== Peptidoglycan-recognition protein (PGLYRP1), Sus scrofa ==

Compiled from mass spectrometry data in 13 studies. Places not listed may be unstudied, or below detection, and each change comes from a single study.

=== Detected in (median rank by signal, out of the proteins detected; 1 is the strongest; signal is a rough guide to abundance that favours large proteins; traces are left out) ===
- airway leukocytes | #150 of 2400 (1 study)
- lung | #390 of 2800 (2 studies, 370 to 410)
- ileal contents | #160 of 270 (1 study)
- lung | #780 of 4200 (2 studies, 640 to 930)
- breast | #820 of 2200 (1 study)
- lung upper lobe | #1000 of 2900 (1 study)
- lung lower lobe | #1100 of 3200 (1 study)
- cecum | #1200 of 3500 (1 study)
- sperm | #900 of 1800 (1 study)
- proximal colon | #1300 of 3500 (1 study)
- ileum | #1400 of 3300 (1 study)
- distal colon | #1700 of 3200 (1 study)
- longissimus dorsi muscle | #2400 of 5100 (1 study)
- right atrium | #2900 of 5200 (1 study)
- liver | #3600 of 5600 (1 study)
- left ventricle | #3500 of 5000 (1 study)

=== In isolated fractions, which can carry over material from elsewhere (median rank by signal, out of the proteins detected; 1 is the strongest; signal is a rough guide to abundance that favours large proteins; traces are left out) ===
- milk, extracellular vesicles | #45 of 280 (1 study)

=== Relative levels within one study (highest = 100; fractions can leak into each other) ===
- distal colon 100, proximal colon 95, jejunum 25

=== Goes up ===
- lung biopsies of anaesthetised Yorkshire pigs | endpoint after lavage and harmful ventilation vs before injury | 4-fold (n=2)

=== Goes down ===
- longissimus dorsi muscle of small-body Lijiang pigs | 6 months vs 0 months old, small-body Lijiang pigs | 5.4-fold (n=3)

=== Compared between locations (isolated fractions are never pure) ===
- gastrointestinal mucus of adult pig | jejunum vs proximal colon | 3.1-fold lower (n=3)